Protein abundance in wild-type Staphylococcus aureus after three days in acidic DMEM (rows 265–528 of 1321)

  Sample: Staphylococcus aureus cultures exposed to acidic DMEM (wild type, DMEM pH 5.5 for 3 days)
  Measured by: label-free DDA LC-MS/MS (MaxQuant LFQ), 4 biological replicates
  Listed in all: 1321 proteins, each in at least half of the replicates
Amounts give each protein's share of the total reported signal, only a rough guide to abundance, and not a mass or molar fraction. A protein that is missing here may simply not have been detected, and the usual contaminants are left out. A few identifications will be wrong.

gene,protein,amount (%)
rplT,Large ribosomal subunit protein bL20,0.081
rplQ,Large ribosomal subunit protein bL17,0.081
SAOUHSC_00485,Hypoxanthine phosphoribosyltransferase,0.081
tarK,Teichoic acid ribitol-phosphate polymerase TarK,0.081
SAOUHSC_02574,"6-phosphogluconate dehydrogenase, decarboxylating",0.08
SAOUHSC_02582,Putative formate dehydrogenase SAOUHSC_02582,0.08
SAOUHSC_00113,Aldehyde-alcohol dehydrogenase,0.079
SAOUHSC_01158,DivIVA domain-containing protein,0.079
gcvPA,Probable glycine dehydrogenase (decarboxylating) subunit 1,0.079
argF,Ornithine carbamoyltransferase,0.079
arcC2,Carbamate kinase 2,0.078
SAOUHSC_01347,Aconitate hydratase,0.078
tarJ,Ribulose-5-phosphate reductase 1,0.077
rpsK,Small ribosomal subunit protein uS11,0.077
rny,Ribonuclease Y,0.076
fumC,Fumarate hydratase class II,0.076
SAOUHSC_00542,Cof-type HAD-IIB family hydrolase,0.076
SAOUHSC_02425,UPF0457 protein SAOUHSC_02425,0.075
SAOUHSC_01838,Serine protease HtrA-like,0.075
cdr,Coenzyme A disulfide reductase,0.075
SAOUHSC_00834,"Thioredoxin, putative",0.075
SAOUHSC_00336,Probable acetyl-CoA acyltransferase,0.074
cvfB,Conserved virulence factor B,0.074
SAOUHSC_00708,"Fructose specific permease, putative",0.074
SAOUHSC_00875,Pyr_redox_2 domain-containing protein,0.074
SAOUHSC_02811,RelA_SpoT domain-containing protein,0.073
grpE,Protein GrpE,0.072
ffh,Signal recognition particle protein,0.072
parC,DNA topoisomerase 4 subunit A,0.072
SAOUHSC_01383,Oligopeptidase F,0.072
SAOUHSC_00925,ABC transporter domain-containing protein,0.071
infC,Translation initiation factor IF-3,0.071
proC,Pyrroline-5-carboxylate reductase,0.069
SAOUHSC_02430,"ABC transporter periplasmic binding protein, putative",0.069
dltD,Protein DltD,0.069
tagH,Teichoic acids export ATP-binding protein TagH,0.068
SAOUHSC_02549,"Molybdenum ABC transporter, periplasmic molybdate-binding protein",0.068
atpF,ATP synthase subunit b,0.068
femB,Aminoacyltransferase FemB,0.068
femA,Aminoacyltransferase FemA,0.067
SAOUHSC_01433,DegV family protein,0.067
femX,Lipid II:glycine glycyltransferase,0.067
uvrA,UvrABC system protein A,0.066
SAOUHSC_01869,YtxH domain-containing protein,0.066
SAOUHSC_00535,Uncharacterized epimerase/dehydratase SAOUHSC_00535,0.066
accD,Acetyl-coenzyme A carboxylase carboxyl transferase subunit beta,0.066
SAOUHSC_01626,"Proline dipeptidase, putative",0.066
spoVG,Putative septation protein SpoVG,0.066
pyrR,Bifunctional protein PyrR,0.065
murG,UDP-N-acetylglucosamine--N-acetylmuramyl-(pentapeptide) pyrophosphoryl-undecaprenol N-acetylglucosamine transferase,0.065
fabH,Beta-ketoacyl-[acyl-carrier-protein] synthase III,0.065
SAOUHSC_00712,Aldo_ket_red domain-containing protein,0.064
aldH1,"4,4'-diaponeurosporen-aldehyde dehydrogenase",0.064
SAOUHSC_02274,"ABC transporter, ATP-binding protein, putative",0.064
deoC,Deoxyribose-phosphate aldolase,0.063
SAOUHSC_02604,SDR family oxidoreductase,0.063
SAOUHSC_01837,1-acyl-sn-glycerol-3-phosphate acyltransferases domain protein,0.063
SAOUHSC_02423,Probable uridylyltransferase SAOUHSC_02423,0.062
xpt,Xanthine phosphoribosyltransferase,0.061
pheS,Phenylalanine--tRNA ligase alpha subunit,0.061
SAOUHSC_01646,Glucokinase,0.061
SAOUHSC_01854,Maebl,0.061
trpS,Tryptophan--tRNA ligase,0.061
prfA,Peptide chain release factor 1,0.061
purS,Phosphoribosylformylglycinamidine synthase subunit PurS,0.061
cshB,DEAD-box ATP-dependent RNA helicase CshB,0.06
SAOUHSC_01415,VOC domain-containing protein,0.06
efp,Elongation factor P,0.06
carA,Carbamoyl-phosphate synthase small chain,0.06
SAOUHSC_02218,Conserved hypothetical phage protein,0.059
chdC,Coproheme decarboxylase,0.059
SAOUHSC_02297,30S ribosomal protein S1,0.059
SAOUHSC_00844,Lipoprotein,0.059
SAOUHSC_01861,Glutamyl aminopeptidase,0.058
SAOUHSC_01802,Citrate synthase (unknown stereospecificity),0.058
rsbW,Serine-protein kinase RsbW,0.058
SAOUHSC_01455,Dynamin N-terminal domain-containing protein,0.058
SAOUHSC_00553,3-hexulose-6-phosphate synthase,0.057
SAOUHSC_00444,Nucleoid-associated protein SAOUHSC_00444,0.057
SAOUHSC_00891,Putative peptidyl-prolyl cis-trans isomerase,0.056
walR,Transcriptional regulatory protein WalR,0.055
rsmH,Ribosomal RNA small subunit methyltransferase H,0.055
rplX,Large ribosomal subunit protein uL24,0.055
SAOUHSC_00851,Iron-sulfur cluster assembly SufBD family protein SAOUHSC_00851,0.055
secD,Multifunctional fusion protein,0.055
rpmD,Large ribosomal subunit protein uL30,0.055
SAOUHSC_01408,TelA-like protein SAOUHSC_01408,0.055
rho,Transcription termination factor Rho,0.054
dnaJ,Chaperone protein DnaJ,0.054
SAOUHSC_00349,Single-stranded DNA-binding protein,0.053
SAOUHSC_00284,"5-nucleotidase, lipoprotein e(P4) family",0.053
SAOUHSC_01138,Uncharacterized N-acetyltransferase SAOUHSC_01138,0.053
SAOUHSC_00637,ABC transporter domain-containing protein,0.053
SAOUHSC_02152,"ABC transporter, ATP-binding protein, putative",0.052
hemB,Delta-aminolevulinic acid dehydratase,0.052
greA,Transcription elongation factor GreA,0.052
pyrC,Dihydroorotase,0.052
SAOUHSC_02402,Mannitol-specific phosphotransferase enzyme IIA component,0.051
SAOUHSC_01192,Alkaline shock protein 23,0.051
rex,Redox-sensing transcriptional repressor Rex,0.051
SAOUHSC_00903,Signal peptidase I,0.05
asd,Aspartate-semialdehyde dehydrogenase,0.05
SAOUHSC_01623,Biotin carboxylase,0.05
mnmG,tRNA uridine 5-carboxymethylaminomethyl modification enzyme MnmG,0.049
sbcC,Nuclease SbcCD subunit C,0.049
nadE,NH(3)-dependent NAD(+) synthetase,0.049
atpG,ATP synthase gamma chain,0.049
msrA2,Peptide methionine sulfoxide reductase MsrA 2,0.048
parE,DNA topoisomerase 4 subunit B,0.048
SAOUHSC_01612,"2-oxoisovalerate dehydrogenase, E1 component, beta subunit, putative",0.048
mnmA,tRNA-specific 2-thiouridylase MnmA,0.048
SAOUHSC_01338,UPF0154 protein SAOUHSC_01338,0.048
SAOUHSC_01719,UPF0473 protein SAOUHSC_01719,0.048
pepT,Peptidase T,0.047
SAOUHSC_00369,DNA-binding protein,0.046
SAOUHSC_01742,(p)ppGpp synthase,0.046
SAOUHSC_01975,Metallophos domain-containing protein,0.046
SAOUHSC_02447,PKS_ER domain-containing protein,0.045
SAOUHSC_00669,DUF47 domain-containing protein,0.045
murD,UDP-N-acetylmuramoylalanine--D-glutamate ligase,0.045
accA,Acetyl-coenzyme A carboxylase carboxyl transferase subunit alpha,0.045
SAOUHSC_02133,Nicotinate phosphoribosyltransferase,0.045
SAOUHSC_01587,Pseudouridine synthase,0.045
cysS,Cysteine--tRNA ligase,0.045
frr,Ribosome-recycling factor,0.045
SAOUHSC_00787,Nucleotide-binding protein SAOUHSC_00787,0.045
rpsI,Small ribosomal subunit protein uS9,0.045
SAOUHSC_02244,Probable succinyl-diaminopimelate desuccinylase,0.045
SAOUHSC_01611,Dihydrolipoamide acetyltransferase component of pyruvate dehydrogenase complex,0.045
SAOUHSC_01735,ThiF domain-containing protein,0.045
topA,DNA topoisomerase 1,0.044
gpsB,Cell cycle protein GpsB,0.044
SAOUHSC_00835,Arsenate reductase,0.044
fmt,Methionyl-tRNA formyltransferase,0.044
mtlD,Mannitol-1-phosphate 5-dehydrogenase,0.043
plsX,Phosphate acyltransferase,0.043
SAOUHSC_00792,Epimerase family protein SAOUHSC_00792,0.043
sodM,Superoxide dismutase [Mn/Fe] 2,0.043
SAOUHSC_01846,Acyl-CoA synthetase,0.042
SAOUHSC_00717,DM13 domain-containing protein,0.042
SAOUHSC_01265,TIGR00282 family metallophosphoesterase,0.042
gcvH,Glycine cleavage system H protein,0.041
SAOUHSC_02909,DHOdehase,0.041
odhB,Dihydrolipoyllysine-residue succinyltransferase component of 2-oxoglutarate dehydrogenase complex,0.041
hprK,HPr kinase/phosphorylase,0.041
SAOUHSC_00686,Uncharacterized protein,0.041
SAOUHSC_01615,DNA repair protein RecN,0.041
SAOUHSC_01054,UPF0637 protein SAOUHSC_01054,0.041
SAOUHSC_01214,Ribosome biogenesis GTPase A,0.041
SAOUHSC_00879,Probable cytosol aminopeptidase,0.041
ligA,DNA ligase,0.041
SAOUHSC_01664,"Putative pyruvate, phosphate dikinase regulatory protein",0.04
ndk,Nucleoside diphosphate kinase,0.04
SAOUHSC_01721,UPF0297 protein SAOUHSC_01721,0.04
SAOUHSC_02387,NAD(P)-bd_dom domain-containing protein,0.04
folE2,GTP cyclohydrolase FolE2,0.039
murC,UDP-N-acetylmuramate--L-alanine ligase,0.039
prfC,Peptide chain release factor 3,0.039
fbp,"Fructose-1,6-bisphosphatase class 3",0.039
SAOUHSC_01071,"Glycerophosphoryl diester phosphodiesterase, putative",0.039
scdA,Iron-sulfur cluster repair protein ScdA,0.039
dltC,D-alanyl carrier protein,0.038
SAOUHSC_00467,Pur operon repressor,0.038
SAOUHSC_02143,Uncharacterized protein SAOUHSC_02143,0.037
SAOUHSC_01794,Glyceraldehyde-3-phosphate dehydrogenase,0.037
SAOUHSC_02383,EVE domain-containing protein,0.037
nfo,Probable endonuclease 4,0.037
SAOUHSC_01249,Riboflavin biosynthesis protein,0.037
SAOUHSC_00371,YflT domain-containing protein,0.037
murB,UDP-N-acetylenolpyruvoylglucosamine reductase,0.036
trmFO,Methylenetetrahydrofolate--tRNA-(uracil-5-)-methyltransferase TrmFO,0.036
SAOUHSC_01815,UPF0173 metal-dependent hydrolase SAOUHSC_01815,0.036
SAOUHSC_01613,"2-oxoisovalerate dehydrogenase, E1 component, alpha subunit, putative",0.036
purK,N5-carboxyaminoimidazole ribonucleotide synthase,0.036
SAOUHSC_01999,Thioredoxin domain-containing protein,0.036
thyA,Thymidylate synthase,0.036
SAOUHSC_01467,DD-transpeptidase,0.036
SAOUHSC_01321,Threonine synthase,0.036
glcB,PTS system glucoside-specific EIICBA component,0.036
pyrB,Aspartate carbamoyltransferase catalytic subunit,0.036
secY,Protein translocase subunit SecY,0.035
SAOUHSC_02145,Uncharacterized protein,0.035
SAOUHSC_02158,Aminotran_1_2 domain-containing protein,0.035
msrA1,Peptide methionine sulfoxide reductase MsrA 1,0.035
SAOUHSC_02829,Putative NAD(P)H nitroreductase SAOUHSC_02829,0.035
SAOUHSC_01039,Lipoprotein,0.034
SAOUHSC_01499,Uncharacterized protein,0.034
argH,Argininosuccinate lyase,0.034
SAOUHSC_00483,30S ribosomal protein S1,0.034
SAOUHSC_02699,Amino acid ABC transporter substrate-binding protein,0.034
SAOUHSC_00153,"Indolepyruvate decarboxylase, putative",0.034
nagD,Acid sugar phosphatase,0.034
vraR,Response regulator protein VraR,0.033
SAOUHSC_01884,Proline dehydrogenase,0.033
SAOUHSC_01624,Biotin carboxyl carrier protein of acetyl-CoA carboxylase,0.032
SAOUHSC_00776,"Excinuclease ABC, B subunit",0.032
SAOUHSC_02681,Nitrate reductase (quinone),0.032
SAOUHSC_02542,Molybdopterin molybdenumtransferase,0.032
gatC,Aspartyl/glutamyl-tRNA(Asn/Gln) amidotransferase subunit C,0.032
dinG,3'-5' exonuclease DinG,0.032
SAOUHSC_01460,THUMP domain-containing protein,0.032
atpH,ATP synthase subunit delta,0.032
rplI,Large ribosomal subunit protein bL9,0.032
priA,Primosomal protein N,0.032
lipM,Octanoyltransferase LipM,0.031
SAOUHSC_00656,DhaL domain-containing protein,0.031
SAOUHSC_02684,Assimilatory nitrite reductase,0.031
lipA,Lipoyl synthase,0.031
SAOUHSC_01969,YtxH domain-containing protein,0.031
hrtA,Putative hemin import ATP-binding protein HrtA,0.031
SAOUHSC_01857,FtsK domain-containing protein,0.031
SAOUHSC_02666,DUF4889 domain-containing protein,0.031
SAOUHSC_01575,Helix-turn-helix domain protein,0.031
SAOUHSC_01264,Uncharacterized protein,0.031
SAOUHSC_01317,NERD domain-containing protein,0.031
SAOUHSC_00849,Probable cysteine desulfurase,0.031
SAOUHSC_01882,Hydrolase_4 domain-containing protein,0.031
SAOUHSC_02096,YtxH domain-containing protein,0.031
SAOUHSC_01434,Dihydrofolate reductase,0.031
rpsR,Small ribosomal subunit protein bS18,0.031
rsbV,Anti-sigma-B factor antagonist,0.03
gtaB,UTP--glucose-1-phosphate uridylyltransferase,0.03
nusB,Transcription antitermination protein NusB,0.03
murF,UDP-N-acetylmuramoyl-tripeptide--D-alanyl-D-alanine ligase,0.03
tgt,Queuine tRNA-ribosyltransferase,0.03
SAOUHSC_00779,"Excinuclease ABC subunit B, putative",0.03
murI,Glutamate racemase,0.029
lysA,Diaminopimelate decarboxylase,0.029
purF,Amidophosphoribosyltransferase,0.029
SAOUHSC_02665,Putative_PNPOx domain-containing protein,0.029
pdxT,Pyridoxal 5'-phosphate synthase subunit PdxT,0.029
SAOUHSC_01320,Homoserine dehydrogenase,0.029
SAOUHSC_02468,"Acetolactate synthase, putative",0.029
SAOUHSC_00647,ABC transporter ATP-binding protein,0.029
SAOUHSC_00973,Uncharacterized protein,0.028
SAOUHSC_01933,Site-specific DNA-methyltransferase (adenine-specific),0.028
SAOUHSC_01504,"Ferredoxin, putative",0.028
SAOUHSC_01592,"Transcriptional regulator, Fur, putative",0.028
SAOUHSC_02084,"Phage repressor protein, putative",0.028
SAOUHSC_02568,bPH_3 domain-containing protein,0.028
SAOUHSC_02652,PKS_ER domain-containing protein,0.028
map,Methionine aminopeptidase,0.028
azo1,FMN-dependent NADPH-azoreductase,0.028
SAOUHSC_00501,NupC/NupG family nucleoside CNT transporter,0.028
ctsR,Transcriptional regulator CtsR,0.028
SAOUHSC_00736,Putative lipid kinase SAOUHSC_00736,0.028
mtnN,5'-methylthioadenosine/S-adenosylhomocysteine nucleosidase,0.027
potA,Spermidine/putrescine import ATP-binding protein PotA,0.027
mutS2,Endonuclease MutS2,0.027
SAOUHSC_00749,Fe/B12 periplasmic-binding domain-containing protein,0.027
nanA,N-acetylneuraminate lyase,0.027
coaBC,Coenzyme A biosynthesis bifunctional protein CoaBC,0.027
SAOUHSC_01622,Alkaline shock protein 23,0.027
SAOUHSC_02774,CMD domain-containing protein,0.027
smc,Chromosome partition protein Smc,0.027
SAOUHSC_02442,DUF2273 domain-containing protein,0.026
gpsA,Glycerol-3-phosphate dehydrogenase [NAD(P)+],0.026
SAOUHSC_01730,UPF0337 protein SAOUHSC_01730,0.026
purQ,Phosphoribosylformylglycinamidine synthase subunit PurQ,0.026
SAOUHSC_02844,Abhydrolase_3 domain-containing protein,0.026
cgoX,Coproporphyrinogen III oxidase,0.026
traP,Signal transduction protein TRAP,0.026
era,GTPase Era,0.026
dnaX,DNA polymerase III subunit gamma/tau,0.026